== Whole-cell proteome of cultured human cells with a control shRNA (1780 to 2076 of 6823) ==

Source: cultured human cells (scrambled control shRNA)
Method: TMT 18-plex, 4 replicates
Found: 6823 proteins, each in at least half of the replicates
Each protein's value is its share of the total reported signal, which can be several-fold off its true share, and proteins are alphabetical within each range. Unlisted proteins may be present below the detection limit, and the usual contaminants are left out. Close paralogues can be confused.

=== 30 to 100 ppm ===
AARSD1, Alanyl-tRNA editing protein Aarsd1
ABCA2, ATP-binding cassette sub-family A member 2
ABHD16A, Phosphatidylserine lipase ABHD16A
ACACA, Acetyl-CoA carboxylase 1
ACIN1, Apoptotic chromatin condensation inducer in the nucleus
ACOT9, Acyl-coenzyme A thioesterase 9, mitochondrial
ACOX1, Peroxisomal acyl-coenzyme A oxidase 1
ACP2, Lysosomal acid phosphatase
ACYP2, Acylphosphatase-2
ADPRS, ADP-ribosylhydrolase ARH3
AFDN, Afadin
AJUBA, LIM domain-containing protein ajuba
AKR1A1, Aldo-keto reductase family 1 member A1
APBB1IP, Amyloid beta A4 precursor protein-binding family B member 1-interacting protein
APIP, Methylthioribulose-1-phosphate dehydratase
ARFIP1, Arfaptin-1
ARFIP2, Arfaptin-2
ASAH1, Acid ceramidase
ASAP2, Arf-GAP with SH3 domain, ANK repeat and PH domain-containing protein 2
ATP4A, Potassium-transporting ATPase alpha chain 1
ATP5F1D, ATP synthase F(1) complex subunit delta, mitochondrial
ATP5F1E, ATP synthase F(1) complex subunit epsilon, mitochondrial
ATP5IF1, ATPase inhibitor, mitochondrial
ATP6V1G1, V-type proton ATPase subunit G 1
ATXN10, Ataxin-10
ATXN2, Ataxin-2
BAG3, BAG family molecular chaperone regulator 3
BCAP29, B-cell receptor-associated protein 29
BCAS2, Pre-mRNA-splicing factor SPF27
BCAT1, Branched-chain-amino-acid aminotransferase, cytosolic
BIN1, Myc box-dependent-interacting protein 1
BLVRB, Flavin reductase (NADPH)
BPHL, Serine hydrolase BPHL
BTAF1, TATA-binding protein-associated factor 172
C11orf68, UPF0696 protein C11orf68
CAMK2D, Calcium/calmodulin-dependent protein kinase type II subunit delta
CARM1, Histone-arginine methyltransferase CARM1
CBR3, Carbonyl reductase [NADPH] 3
CC2D1B, Coiled-coil and C2 domain-containing protein 1B
CCDC50, Coiled-coil domain-containing protein 50
CD2AP, CD2-associated protein
CD59, CD59 glycoprotein
CD74, HLA class II histocompatibility antigen gamma chain
CDK11B, Cyclin-dependent kinase 11B
CEP55, Centrosomal protein of 55 kDa
CHCHD3, MICOS complex subunit MIC19
CHD3, Chromodomain-helicase-DNA-binding protein 3
CHMP1A, Charged multivesicular body protein 1a
CHP1, Calcineurin B homologous protein 1
CISD1, CDGSH iron-sulfur domain-containing protein 1
CISD2, CDGSH iron-sulfur domain-containing protein 2
CLPP, ATP-dependent Clp protease proteolytic subunit, mitochondrial
CMTM6, CKLF-like MARVEL transmembrane domain-containing protein 6
CMTR1, Cap-specific mRNA (nucleoside-2'-O-)-methyltransferase 1
COPS5, COP9 signalosome complex subunit 5
COX6B1, Cytochrome c oxidase subunit 6B1
CROCC, Rootletin
CRTAP, Cartilage-associated protein
CTBP1, C-terminal-binding protein 1
CTNNBL1, Beta-catenin-like protein 1
CTPS2, CTP synthase 2
CZIB, CXXC motif containing zinc binding protein
DCUN1D1, DCN1-like protein 1
DCXR, L-xylulose reductase
DDX6, Probable ATP-dependent RNA helicase DDX6
DLG1, Disks large homolog 1
DLGAP4, Disks large-associated protein 4
DNAJC13, DnaJ homolog subfamily C member 13
DNAJC19, Mitochondrial import inner membrane translocase subunit TIM14
DNAJC9, DnaJ homolog subfamily C member 9
DPM1, Dolichol-phosphate mannosyltransferase subunit 1
DRAP1, Dr1-associated corepressor
DRG2, Developmentally-regulated GTP-binding protein 2
EDF1, Endothelial differentiation-related factor 1
EFL1, Elongation factor-like GTPase 1
ELP1, Elongator complex protein 1
EMC8, ER membrane protein complex subunit 8
EMD, Emerin
ERC1, ELKS/Rab6-interacting/CAST family member 1
ESD, S-formylglutathione hydrolase
EWSR1, RNA-binding protein EWS
EXOSC2, Exosome complex component RRP4
EXOSC6, Exosome complex component MTR3
EXOSC8, Exosome complex component RRP43
FAM3C, Protein FAM3C
FECH, Ferrochelatase, mitochondrial
FHOD1, FH1/FH2 domain-containing protein 1
FMR1, Fragile X messenger ribonucleoprotein 1
FN3KRP, Ketosamine-3-kinase
FOXK1, Forkhead box protein K1
FUT8, Alpha-(1,6)-fucosyltransferase
GATD3B, Putative glutamine amidotransferase-like class 1 domain-containing protein 3B, mitochondrial
GBA1, Lysosomal acid glucosylceramidase
GBF1, Golgi-specific brefeldin A-resistance guanine nucleotide exchange factor 1
GEMIN4, Gem-associated protein 4
GET4, Golgi to ER traffic protein 4 homolog
GFM1, Elongation factor G, mitochondrial
GFPT2, Glutamine--fructose-6-phosphate aminotransferase [isomerizing] 2
GHDC, GH3 domain-containing protein
GIGYF2, GRB10-interacting GYF protein 2
GLG1, Golgi apparatus protein 1
GLS, Glutaminase kidney isoform, mitochondrial
GMDS, GDP-mannose 4,6 dehydratase
GNAQ, Guanine nucleotide-binding protein G(q) subunit alpha
GNAS, Guanine nucleotide-binding protein G(s) subunit alpha isoforms short
GNB1, Guanine nucleotide-binding protein G(I)/G(S)/G(T) subunit beta-1
GOLM1, Golgi membrane protein 1
GRSF1, G-rich sequence factor 1
GSTK1, Glutathione S-transferase kappa 1
GSTZ1, Maleylacetoacetate isomerase
GTF2F1, General transcription factor IIF subunit 1
GTF2I, General transcription factor II-I
H6PD, GDH/6PGL endoplasmic bifunctional protein
HBS1L, HBS1-like protein
HCCS, Holocytochrome c-type synthase
HDHD5, Haloacid dehalogenase-like hydrolase domain-containing 5
HEXIM1, Protein HEXIM1
HIBADH, 3-hydroxyisobutyrate dehydrogenase, mitochondrial
HLA-E, HLA class I histocompatibility antigen, alpha chain E
HNRNPLL, Heterogeneous nuclear ribonucleoprotein L-like
HOOK3, Protein Hook homolog 3
IDI1, Isopentenyl-diphosphate Delta-isomerase 1
IFIT1, Antiviral innate immune response effector IFIT1
IST1, IST1 homolog
KDM3B, Lysine-specific demethylase 3B
KDR, Vascular endothelial growth factor receptor 2
KDSR, 3-ketodihydrosphingosine reductase
KIAA1217, Sickle tail protein homolog
KIF13B, Kinesin-like protein KIF13B
KIF2C, Kinesin-like protein KIF2C
KPNA1, Importin subunit alpha-5
KYAT3, Kynurenine--oxoglutarate transaminase 3
L1CAM, Neural cell adhesion molecule L1
LRRC40, Leucine-rich repeat-containing protein 40
LRRFIP1, Leucine-rich repeat flightless-interacting protein 1
LSM8, U6 snRNA-associated Sm-like protein LSm8
LUZP1, Leucine zipper protein 1
MAD1L1, Mitotic spindle assembly checkpoint protein MAD1
MAGOH, Protein mago nashi homolog
MAGOHB, Protein mago nashi homolog 2
MAGT1, Dolichyl-diphosphooligosaccharide--protein glycosyltransferase subunit MAGT1
MAIP1, m-AAA protease-interacting protein 1, mitochondrial
MAPKAPK3, MAP kinase-activated protein kinase 3
MAT1A, S-adenosylmethionine synthase isoform type-1
ME2, NAD-dependent malic enzyme, mitochondrial
Mgu, Uroporphyrinogen-III synthase
MNAT1, CDK-activating kinase assembly factor MAT1
MRPL18, Large ribosomal subunit protein uL18m
MRPL44, Large ribosomal subunit protein mL44
MRPS22, Small ribosomal subunit protein mS22
MRPS26, Small ribosomal subunit protein mS26
MRPS5, Small ribosomal subunit protein uS5m
MRPS9, Small ribosomal subunit protein uS9m
MRRF, Ribosome-recycling factor, mitochondrial
MTCL1, Microtubule cross-linking factor 1
MTOR, Serine/threonine-protein kinase mTOR
MTPN, Myotrophin
MVK, Mevalonate kinase
MYBBP1A, Myb-binding protein 1A
MYG1, MYG1 exonuclease
MYO18A, Unconventional myosin-XVIIIa
NAA16, N-alpha-acetyltransferase 16, NatA auxiliary subunit
NAXE, NAD(P)H-hydrate epimerase
NBAS, NBAS subunit of NRZ tethering complex
NCSTN, Nicastrin
NEDD1, Protein NEDD1
NEDD4L, E3 ubiquitin-protein ligase NEDD4-like
NEDD8, Ubiquitin-like protein NEDD8
NEK6, Serine/threonine-protein kinase Nek6
NHERF1, Na(+)/H(+) exchange regulatory cofactor NHE-RF1
NHLRC2, NHL repeat-containing protein 2
NIPSNAP2, Protein NipSnap homolog 2
NIT1, Deaminated glutathione amidase
NMT2, Glycylpeptide N-tetradecanoyltransferase 2
NOSIP, Nitric oxide synthase-interacting protein
NPC2, NPC intracellular cholesterol transporter 2
NT5DC3, 5'-nucleotidase domain-containing protein 3
NUDT3, Diphosphoinositol polyphosphate phosphohydrolase 1
NUP133, Nuclear pore complex protein Nup133
NUP153, Nuclear pore complex protein Nup153
OS9, Protein OS-9
OSBPL8, Oxysterol-binding protein-related protein 8
OTUB1, Ubiquitin thioesterase OTUB1
OXA1L, Mitochondrial inner membrane protein OXA1L
PAIP1, Polyadenylate-binding protein-interacting protein 1
PALM2AKAP2, PALM2-AKAP2 fusion protein
PARVA, Alpha-parvin
PAXX, Protein PAXX
PCM1, Pericentriolar material 1 protein
PDS5B, Sister chromatid cohesion protein PDS5 homolog B
PELO, Protein pelota homolog
PGP, Glycerol-3-phosphate phosphatase
PICALM, Phosphatidylinositol-binding clathrin assembly protein
PIGT, GPI-anchor transamidase component PIGT
PKN2, Serine/threonine-protein kinase N2
POLDIP2, Polymerase delta-interacting protein 2
POLR2E, DNA-directed RNA polymerases I, II, and III subunit RPABC1
PPFIA1, Liprin-alpha-1
PPIH, Peptidyl-prolyl cis-trans isomerase H
PPME1, Protein phosphatase methylesterase 1
PPP1R7, Protein phosphatase 1 regulatory subunit 7
PPP2R1B, Serine/threonine-protein phosphatase 2A 65 kDa regulatory subunit A beta isoform
PPP2R5D, Serine/threonine-protein phosphatase 2A 56 kDa regulatory subunit delta isoform
PPP4C, Serine/threonine-protein phosphatase 4 catalytic subunit
PPP4R2, Serine/threonine-protein phosphatase 4 regulatory subunit 2
PRPF3, U4/U6 small nuclear ribonucleoprotein Prp3
PRPF31, U4/U6 small nuclear ribonucleoprotein Prp31
PRPF6, Pre-mRNA-processing factor 6
PRTFDC1, Phosphoribosyltransferase domain-containing protein 1
PSIP1, PC4 and SFRS1-interacting protein
PSMD10, 26S proteasome non-ATPase regulatory subunit 10
PSMG2, Proteasome assembly chaperone 2
PSPH, Phosphoserine phosphatase
PTGES2, Prostaglandin E synthase 2
PTK7, Inactive tyrosine-protein kinase 7
PVR, Poliovirus receptor
RABGGTA, Geranylgeranyl transferase type-2 subunit alpha
RAF1, RAF proto-oncogene serine/threonine-protein kinase
RASA1, Ras GTPase-activating protein 1
RBM22, Pre-mRNA-splicing factor RBM22
RBM25, RNA-binding protein 25
RER1, Protein RER1
RFC2, Replication factor C subunit 2
RFC5, Replication factor C subunit 5
RGPD1, RANBP2-like and GRIP domain-containing protein 1
RNF20, E3 ubiquitin-protein ligase BRE1A
RPA2, Replication protein A 32 kDa subunit
RPL36A, Large ribosomal subunit protein eL42
RPS26, Small ribosomal subunit protein eS26
RRP12, RRP12-like protein
RSL1D1, Ribosomal L1 domain-containing protein 1
RTCA, RNA 3'-terminal phosphate cyclase
RTF1, RNA polymerase-associated protein RTF1 homolog
RTF2, Replication termination factor 2
RUSF1, RUS family member 1
SCCPDH, Saccharopine dehydrogenase-like oxidoreductase
SCO1, Protein SCO1 homolog, mitochondrial
SCYL1, N-terminal kinase-like protein
SDCBP, Syntenin-1
SDF4, 45 kDa calcium-binding protein
SEC24A, Protein transport protein Sec24A
SEH1L, Nucleoporin SEH1
SERPINE1, Plasminogen activator inhibitor 1
SF3B4, Splicing factor 3B subunit 4
SGTA, Small glutamine-rich tetratricopeptide repeat-containing protein alpha
SKIC8, Superkiller complex protein 8
SLC27A4, Long-chain fatty acid transport protein 4
SLC35A4, SLC35A4 upstream open reading frame protein
SMAD3, Mothers against decapentaplegic homolog 3
SMAP, Small acidic protein
SNX27, Sorting nexin-27
SNX5, Sorting nexin-5
SOAT1, Sterol O-acyltransferase 1
SPART, Spartin
SPC24, Kinetochore protein Spc24
SRC, Proto-oncogene tyrosine-protein kinase Src
SRRM2, Serine/arginine repetitive matrix protein 2
SRSF10, Serine/arginine-rich splicing factor 10
SRSF2, Serine/arginine-rich splicing factor 2
SRSF5, Serine/arginine-rich splicing factor 5
STAMBP, STAM-binding protein
STIM1, Stromal interaction molecule 1
STK4, Serine/threonine-protein kinase 4
STRN3, Striatin-3
STX5, Syntaxin-5
SYNGR2, Synaptogyrin-2
SYNJ2, Synaptojanin-2
TAOK1, Serine/threonine-protein kinase TAO1
TAOK3, Serine/threonine-protein kinase TAO3
TBCC, Tubulin-specific chaperone C
THUMPD1, THUMP domain-containing protein 1
TLE1, Transducin-like enhancer protein 1
TLE3, Transducin-like enhancer protein 3
TMA7, Translation machinery-associated protein 7
TMED5, Transmembrane emp24 domain-containing protein 5
TMEM11, Transmembrane protein 11, mitochondrial
TMF1, TATA element modulatory factor
TMX3, Protein disulfide-isomerase TMX3
TRA2A, Transformer-2 protein homolog alpha
TRA2B, Transformer-2 protein homolog beta
TRIR, Telomerase RNA component interacting RNase
TRMT6, tRNA (adenine(58)-N(1))-methyltransferase non-catalytic subunit TRM6
TRNT1, CCA tRNA nucleotidyltransferase 1, mitochondrial
TSPO, Translocator protein
UBE2D1, Ubiquitin-conjugating enzyme E2 D1
UBL5, Ubiquitin-like protein 5
UBXN4, UBX domain-containing protein 4
UBXN7, UBX domain-containing protein 7
UCHL5, Ubiquitin carboxyl-terminal hydrolase isozyme L5
UFD1, Ubiquitin recognition factor in ER-associated degradation protein 1
UGGT2, UDP-glucose:glycoprotein glucosyltransferase 2
USP15, Ubiquitin carboxyl-terminal hydrolase 15
WFS1, Wolframin
YKT6, Synaptobrevin homolog YKT6
YOD1, Ubiquitin thioesterase OTU1
ZFPL1, Zinc finger protein-like 1
ZYX, Zyxin